## Epstein-Barr virus infection for 14 days versus resting primary human B cells (1 to 348 of 3832)

Primary B cells from human blood were infected with the B95-8 strain of Epstein-Barr virus, and CD23+ infected cells were sorted after 14 days. The comparison is with resting CD19+ B cells that were sorted at isolation without culture. Over the second week, the fast early proliferation slows as cells move toward a lymphoblastoid state.

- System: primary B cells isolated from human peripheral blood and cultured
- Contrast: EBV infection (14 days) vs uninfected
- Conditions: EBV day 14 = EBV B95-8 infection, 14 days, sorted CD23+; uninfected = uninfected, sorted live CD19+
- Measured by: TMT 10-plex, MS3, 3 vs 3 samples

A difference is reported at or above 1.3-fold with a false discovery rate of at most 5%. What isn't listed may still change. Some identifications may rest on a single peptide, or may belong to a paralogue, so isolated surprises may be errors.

Of 7225 proteins compared, 1913 were higher and 1919 lower in “EBV day 14” than in “uninfected”.

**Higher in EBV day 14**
gene,organism,fold change,replicates agreeing
CD28,Homo sapiens,38×,3/3
AS3MT,Homo sapiens,28×,2/2
CD4,Homo sapiens,26×,2/2
CLIC2,Homo sapiens,26×,3/3
AURKA,Homo sapiens,26×,3/3
TNFSF11,Homo sapiens,25×,2/2
AURKB,Homo sapiens,25×,3/3
TK1,Homo sapiens,24×,3/3
GINS3,Homo sapiens,23×,3/3
FSCN1,Homo sapiens,23×,3/3
JCHAIN,Homo sapiens,22×,3/3
DNA2,Homo sapiens,21×,2/2
FAH,Homo sapiens,20×,3/3
TYMS,Homo sapiens,19×,2/2
PHLDA3,Homo sapiens,19×,2/2
ALDH1L2,Homo sapiens,19×,3/3
SKA1,Homo sapiens,18×,3/3
GIMAP6,Homo sapiens,18×,3/3
NUF2,Homo sapiens,17×,3/3
EXO1,Homo sapiens,17×,3/3
AK4,Homo sapiens,17×,3/3
PLK1,Homo sapiens,17×,3/3
TNFRSF8,Homo sapiens,17×,3/3
SPN,Homo sapiens,16×,3/3
EBNA1,Epstein-Barr virus,15×,2/2
OIP5,Homo sapiens,15×,3/3
BHLHA15,Homo sapiens,15×,2/2
CDCA2,Homo sapiens,15×,3/3
P4HA2,Homo sapiens,15×,2/2
CCNA2,Homo sapiens,15×,3/3
IQGAP3,Homo sapiens,14×,2/2
IFI44L,Homo sapiens,14×,3/3
DLGAP5,Homo sapiens,13×,3/3
INCENP,Homo sapiens,13×,3/3
EBNA3,Epstein-Barr virus,13×,2/2
SPAG5,Homo sapiens,13×,3/3
PTTG1,Homo sapiens,13×,3/3
ZWINT,Homo sapiens,13×,3/3
SLC29A1,Homo sapiens,13×,3/3
NCAPH,Homo sapiens,13×,3/3
FADS2,Homo sapiens,13×,3/3
LRRC20,Homo sapiens,13×,3/3
CCND2,Homo sapiens,13×,3/3
GSDME,Homo sapiens,12×,3/3
SPR,Homo sapiens,12×,3/3
SCARF1,Homo sapiens,12×,3/3
SPC24,Homo sapiens,12×,3/3
SDSL,Homo sapiens,12×,2/2
CHEK1,Homo sapiens,12×,3/3
UBE2C,Homo sapiens,12×,3/3
FIRRM,Homo sapiens,12×,2/2
BUB1,Homo sapiens,12×,3/3
HSPA4L,Homo sapiens,12×,3/3
ANLN,Homo sapiens,11×,3/3
PCLAF,Homo sapiens,11×,3/3
KIF4A,Homo sapiens,11×,3/3
MND1,Homo sapiens,11×,3/3
ARHGAP11A,Homo sapiens,11×,3/3
NT5DC2,Homo sapiens,11×,3/3
PIR,Homo sapiens,11×,3/3
GNAI1,Homo sapiens,11×,2/2
GMNN,Homo sapiens,11×,2/2
PBK,Homo sapiens,11×,3/3
DIAPH3,Homo sapiens,11×,3/3
GLDC,Homo sapiens,11×,3/3
TOP2A,Homo sapiens,11×,3/3
SEMA4A,Homo sapiens,11×,3/3
SCD,Homo sapiens,10×,3/3
RRM2,Homo sapiens,10×,3/3
CGREF1,Homo sapiens,10×,2/2
EBNA4,Epstein-Barr virus,10×,3/3
MCRIP2,Homo sapiens,10×,3/3
KIF18A,Homo sapiens,10×,2/2
PTMS,Homo sapiens,10×,3/3
MKI67,Homo sapiens,10×,3/3
CHI3L2,Homo sapiens,10×,3/3
POLE2,Homo sapiens,10×,3/3
IL18R1,Homo sapiens,10×,2/2
CD300A,Homo sapiens,9.9×,3/3
CD86,Homo sapiens,9.8×,3/3
ACOT7,Homo sapiens,9.8×,3/3
PYCR1,Homo sapiens,9.8×,3/3
SKA3,Homo sapiens,9.8×,3/3
EBNA-LP,Epstein-Barr virus,9.8×,2/2
CDC7,Homo sapiens,9.8×,2/2
CENPQ,Homo sapiens,9.7×,3/3
P2RY11,Homo sapiens,9.7×,2/2
KIF11,Homo sapiens,9.7×,3/3
DHFR,Homo sapiens,9.6×,3/3
SMTN,Homo sapiens,9.5×,3/3
GTSE1,Homo sapiens,9.4×,3/3
NCAPD2,Homo sapiens,9.4×,3/3
LAMP3,Homo sapiens,9.3×,3/3
CMBL,Homo sapiens,9.2×,3/3
NCAPG,Homo sapiens,9.1×,3/3
YJ005,Homo sapiens,9.1×,3/3
NEDD4,Homo sapiens,9.1×,3/3
FABP3,Homo sapiens,9.1×,2/2
SLC38A5,Homo sapiens,9×,2/2
SPATS2L,Homo sapiens,9×,3/3
KIF20A,Homo sapiens,9×,3/3
CBS,Homo sapiens,9×,2/2
MYH3,Homo sapiens,8.9×,3/3
IPCEF1,Homo sapiens,8.9×,3/3
FBXO5,Homo sapiens,8.9×,3/3
LDLR,Homo sapiens,8.9×,3/3
ESCO2,Homo sapiens,8.9×,3/3
SLC43A3,Homo sapiens,8.8×,2/2
MT1X,Homo sapiens,8.8×,3/3
GINS1,Homo sapiens,8.8×,3/3
EBI3,Homo sapiens,8.8×,2/2
KIF22,Homo sapiens,8.7×,3/3
TJP2,Homo sapiens,8.7×,3/3
CLIC6,Homo sapiens,8.7×,3/3
CCNB2,Homo sapiens,8.6×,3/3
DSCC1,Homo sapiens,8.6×,2/2
FRRS1,Homo sapiens,8.6×,3/3
PLIN2,Homo sapiens,8.6×,3/3
LGMN,Homo sapiens,8.5×,3/3
IFI44,Homo sapiens,8.5×,3/3
ERCC6L,Homo sapiens,8.4×,3/3
DPCD,Homo sapiens,8.4×,3/3
NDC80,Homo sapiens,8.4×,3/3
KIF15,Homo sapiens,8.4×,3/3
USP18,Homo sapiens,8.3×,3/3
MELTF,Homo sapiens,8.2×,3/3
P4HA1,Homo sapiens,8.2×,3/3
QPRT,Homo sapiens,8×,3/3
NUGGC,Homo sapiens,8×,2/2
SHCBP1,Homo sapiens,8×,3/3
ARHGAP10,Homo sapiens,7.9×,3/3
PSMC3IP,Homo sapiens,7.8×,3/3
TPX2,Homo sapiens,7.8×,3/3
CDC45,Homo sapiens,7.7×,3/3
CKAP2L,Homo sapiens,7.7×,3/3
PTGR1,Homo sapiens,7.7×,3/3
PKMYT1,Homo sapiens,7.7×,2/2
TICRR,Homo sapiens,7.7×,2/2
SLC5A3,Homo sapiens,7.6×,2/2
HK2,Homo sapiens,7.6×,3/3
KIFC1,Homo sapiens,7.6×,3/3
UBE2S,Homo sapiens,7.6×,3/3
CDC25C,Homo sapiens,7.6×,3/3
POLR3G,Homo sapiens,7.5×,3/3
UHRF1,Homo sapiens,7.4×,3/3
RCBTB2,Homo sapiens,7.4×,3/3
SKA2,Homo sapiens,7.4×,3/3
TSPAN4,Homo sapiens,7.3×,2/2
SMC4,Homo sapiens,7.2×,3/3
CCDC167,Homo sapiens,7.1×,3/3
CDK1,Homo sapiens,7.1×,3/3
GIMAP5,Homo sapiens,7×,3/3
ESPL1,Homo sapiens,7×,2/2
TFRC,Homo sapiens,7×,3/3
PARD3,Homo sapiens,7×,2/2
HMMR,Homo sapiens,7×,3/3
AIFM2,Homo sapiens,7×,3/3
SLC1A5,Homo sapiens,6.9×,3/3
CCL3L1,Homo sapiens,6.9×,2/2
SRGN,Homo sapiens,6.9×,2/2
OASL,Homo sapiens,6.9×,3/3
MYBL2,Homo sapiens,6.9×,2/2
CENPI,Homo sapiens,6.8×,3/3
CNTNAP1,Homo sapiens,6.8×,3/3
ACSM3,Homo sapiens,6.8×,3/3
BZLF1,Epstein-Barr virus,6.8×,2/2
RAD51,Homo sapiens,6.8×,3/3
EBNA2,Epstein-Barr virus,6.8×,3/3
SMC2,Homo sapiens,6.7×,3/3
MTHFD2,Homo sapiens,6.7×,3/3
WDHD1,Homo sapiens,6.6×,3/3
CIT,Homo sapiens,6.6×,3/3
RRM1,Homo sapiens,6.5×,3/3
ZWILCH,Homo sapiens,6.5×,2/2

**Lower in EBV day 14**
gene,fold change,replicates agreeing
LAIR1,77×,3/3
COBLL1,44×,3/3
DCLK2,43×,2/2
PPP1R14A,32×,3/3
CXCR4,27×,3/3
MECP2,26×,3/3
BANK1,23×,3/3
CD1C,22×,3/3
SNX18,22×,2/2
ANKMY2,21×,3/3
BACH2,20×,2/2
CYRIA,20×,2/2
CBX7,18×,3/3
SESN3,18×,3/3
CRIP2,18×,3/3
FCRL1,16×,2/2
HMGN4,16×,3/3
H3-3A,16×,3/3
VAV3,15×,3/3
HLA-DOB,15×,3/3
ADARB1,14×,3/3
SLC25A24,13×,3/3
TP53I11,13×,2/2
H1-4,13×,3/3
TSPAN13,13×,3/3
DDAH2,13×,3/3
NT5E,13×,3/3
RASGRP2,13×,3/3
CLC,12×,3/3
TAGAP,12×,3/3
ALOX5AP,12×,3/3
PHF1,12×,3/3
TMT1A,11×,3/3
CREBRF,11×,3/3
ARHGAP25,10×,3/3
APOD,9.9×,2/2
CORO2B,9.6×,3/3
INPP5F,9.4×,2/2
CDKN1B,9.3×,3/3
CLEC3B,8.9×,2/2
NDRG2,8.8×,2/2
SPOCK2,8.8×,2/2
PKIG,8.8×,3/3
H1-10,8.7×,3/3
MICAL3,8.6×,3/3
HCK,8.5×,2/2
TGFBR2,8.2×,3/3
NEIL1,8.2×,3/3
LHPP,8.2×,3/3
PGM2L1,8.1×,2/2
TCL1A,7.8×,3/3
ST14,7.7×,3/3
BCL2L11,7.7×,3/3
PNPLA7,7.7×,2/2
RMDN2,7.6×,3/3
PRICKLE1,7.6×,3/3
NDRG1,7.6×,3/3
SP4,7.4×,3/3
PTPRCAP,7.1×,2/2
ABAT,7.1×,3/3
ALOX5,6.9×,3/3
ALPL,6.9×,3/3
SAP30L,6.8×,3/3
MMRN1,6.8×,2/2
H1-3,6.5×,3/3
OSBPL10,6.5×,3/3
PSTPIP1,6.5×,3/3
RPS6KA5,6.4×,3/3
H1-2,6.4×,3/3
EPB41,6.4×,3/3
NAAA,6.3×,2/2
PTGS1,6.1×,3/3
ZNF22,6×,3/3
H1-0,6×,3/3
SIGLEC5,6×,3/3
AKAP7,6×,2/2
PDLIM2,6×,3/3
RGL2,5.9×,3/3
LTA4H,5.8×,3/3
RALGPS2,5.8×,3/3
PLEKHA1,5.8×,3/3
FOXO1,5.7×,3/3
AMPD3,5.7×,3/3
DCK,5.7×,3/3
CD37,5.6×,3/3
SERPINB6,5.5×,3/3
CD180,5.5×,3/3
GALT,5.4×,3/3
TNFRSF13C,5.4×,3/3
PLEKHG1,5.3×,3/3
ZNF501,5.3×,2/2
KMO,5.2×,3/3
HMGN3,5.2×,3/3
GGPS1,5.2×,3/3
CYBB,5.1×,3/3
PTPRJ,5.1×,3/3
PTPRC,5.1×,3/3
SELENOH,5.1×,3/3
COL1A1,5.1×,3/3
PXK,5.1×,3/3
GNA13,5.1×,3/3
ECI1,5.1×,3/3
NIBAN3,4.9×,3/3
VWA5A,4.9×,2/2
PLEKHA2,4.9×,3/3
SPI1,4.9×,3/3
CD72,4.9×,3/3
ARHGAP24,4.9×,3/3
HBP1,4.9×,3/3
PGM2,4.8×,3/3
HP1BP3,4.8×,3/3
CAPG,4.8×,3/3
AHNAK,4.8×,3/3
RASA3,4.7×,3/3
ENGASE,4.7×,3/3
HMGA1,4.6×,3/3
TECPR1,4.6×,3/3
TTC39B,4.6×,2/2
HDHD2,4.6×,3/3
CA5B,4.6×,2/2
SDR39U1,4.6×,3/3
HMGN1,4.5×,3/3
DOP1B,4.5×,3/3
IGFBP2,4.5×,2/2
GALM,4.4×,3/3
MYO1F,4.4×,3/3
MTSS1,4.4×,3/3
VAMP2,4.4×,3/3
EBF1,4.4×,3/3
RRAGC,4.3×,3/3
SH3BGRL3,4.3×,3/3
ALDH9A1,4.3×,3/3
STARD10,4.3×,3/3
EML4,4.3×,3/3
FAM53B,4.3×,3/3
THBS1,4.3×,3/3
ITPRIP,4.3×,3/3
HECA,4.3×,3/3
FOXP1,4.3×,3/3
CTSV,4.2×,2/2
PECAM1,4.2×,3/3
FAM169A,4.2×,3/3
IFRD1,4.2×,3/3
GNB5,4.2×,2/2
TLNRD1,4.2×,2/2
CBR3,4.2×,3/3
DAGLB,4.1×,2/2
CHMP1B,4.1×,3/3
TTC9,4.1×,3/3
VAT1,4.1×,3/3
FCHO2,4.1×,2/2
ZNF512,4.1×,3/3
H2AC21,4.1×,3/3
DOCK11,4.1×,3/3
FOSL2,4×,3/3
CD22,4×,3/3
PAX5,4×,3/3
KLF3,4×,2/2
KLHL6,4×,3/3
STK39,4×,3/3
RIPOR2,4×,3/3
MAZ,4×,3/3
C16orf86,4×,2/2
PDP1,4×,3/3
WDR37,3.9×,3/3
AASS,3.9×,3/3
FCRL3,3.9×,2/2
H2BC26,3.9×,3/3
ZMYND11,3.9×,2/2
HEBP2,3.9×,3/3
PDPR,3.8×,3/3
CEMIP2,3.8×,3/3
PAXX,3.8×,3/3
CD6,3.8×,2/2

Besides proliferation proteins, the increases include the mitochondrial one-carbon enzyme ALDH1L2, activation markers such as CD30 (TNFRSF8) and fascin, and the plasma-cell-associated proteins JCHAIN and BHLHA15. Resting B cell proteins such as LAIR1, BANK1, BACH2 and CXCR4 show large decreases.